Proteins captured with GFP-tagged full-length WDR34 versus GFP alone in human hTERT-RPE1 WDR34-knockout cells

WDR34 (DYNC2I2) is one of the two intermediate chains of dynein-2, the motor that carries cargo back from the tip of the primary cilium to its base. Here, human hTERT-RPE1 cells lacking WDR34 stably expressed either GFP-tagged full-length WDR34 or GFP alone. The cells were serum-starved to induce cilia, crosslinked with the reversible crosslinker DSP, and the GFP-tagged proteins were pulled down with GFP-Trap beads. The captured proteins were compared using tandem mass tags.

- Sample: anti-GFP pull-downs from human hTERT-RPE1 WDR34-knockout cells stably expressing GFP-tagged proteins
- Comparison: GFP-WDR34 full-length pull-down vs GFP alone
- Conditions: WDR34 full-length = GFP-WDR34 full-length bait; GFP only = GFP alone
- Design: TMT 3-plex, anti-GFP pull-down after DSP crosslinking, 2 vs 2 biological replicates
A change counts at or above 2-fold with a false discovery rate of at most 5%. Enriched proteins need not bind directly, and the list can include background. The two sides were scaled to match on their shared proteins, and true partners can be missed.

Of 2798 proteins tested, 75 were enriched.

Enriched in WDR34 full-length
DYNLRB1: 15×; DYNLL2: 13×; DYNC2I2: 12×; SLFN12: 9.2×; DYNC2LI1: 9×; NUDC: 7.8×; HSP90AB1: 7.3×; HSPA8: 6.8×; DNCL1: 6.6×; cDNA FLJ76863, highly similar to Homo sapiens stress-induced-phosphoprotein 1 (Hsp70/Hsp90-organizing protein) (STIP1), mRNA (A8K690): 6.5×; AIP: 6.4×; FKBP4: 5.5×; DNAJA2: 5.4×; DNAJA1: 5.3×; Testicular secretory protein Li 66 (A0A140VK66): 5.3×; Threonine, tyrosine phosphatase (Q13649): 5.2×; DYNLT2B: 5.1×; ST13: 5.1×; UBL4A: 4.5×; cDNA FLJ26258 fis, clone DMC05073 (Q6ZP88): 4.4×; KIFBP: 4.2×.
GET4: 3.9×; ANKMY2: 3.8×; URI1: 3.5×; CDC37: 3.5×; HSPA1B: 3.4×; cDNA FLJ75365, highly similar to Homo sapiens SUGT1B (SUGT1) mRNA (A8K5T7): 3.3×; RPAP3: 3.3×; NOL11: 3.2×; CACYBP: 3.2×; PFDN5: 3.1×; BAG6: 3.1×; DERA: 3×; TSC22D1: 3×; VBP1: 3×; MAGED1: 2.9×; HSPA4: 2.8×; DNAJB1: 2.8×; PFDN6: 2.7×; HSPB8: 2.7×; RUVBL2: 2.7×; RUVBL1: 2.7×.
ALDH16A1: 2.7×; FKBP5: 2.7×; SQSTM1: 2.6×; ARHGEF28: 2.6×; STUB1: 2.6×; DNA-directed RNA polymerase II subunit E (E5KT65): 2.5×; DNAJB6: 2.5×; FLJ20643: 2.4×; BUB1B: 2.4×; PFDN2: 2.4×; Peptidyl-prolyl cis-trans isomerase D (E5KN59): 2.3×; CEP97: 2.3×; CCT8: 2.2×; ZSWIM8: 2.2×; BAG3: 2.2×; RBMS2: 2.2×; CCT6A: 2.1×; DNAJC7: 2.1×; EWSR1: 2.1×; CRYBG3: 2.1×; Testicular tissue protein Li 149 (A0A140VJS3): 2.1×.
DYNC1H1: 2.1×; PSMD11: 2.1×; PSMD14: 2.1×; PSMD3: 2.1×; TRMT10C: 2.1×; 26S proteasome AAA-ATPase subunit RPT1 (A0A140VK70): 2.1×; PRKAR1A: 2.1×; Testis tissue sperm-binding protein Li 64n (A0A140VKE7): 2.1×; PSMD8: 2.1×; 26S proteasome non-ATPase regulatory subunit 2 (Q59EG8): 2×; PTGES3: 2×; cDNA, FLJ96814, highly similar to Homo sapiens CCR4-NOT transcription complex, subunit 2 (CNOT2),mRNA (B2RDX7): 2×.

Besides the bait, the enriched proteins include dynein-2 subunits (the light intermediate chain DYNC2LI1 and the light chains DYNLRB1, DYNLL2, DYNLL1 and DYNLT2B). Many HSP90 and HSP70 chaperones and co-chaperones (HSP90AB1, HSPA8, FKBP4, AIP, CDC37, ST13, DNAJA1/2, NUDC) are also enriched, as is common for an overexpressed, crosslinked bait. Some of these may reflect folding of the bait rather than stable partners.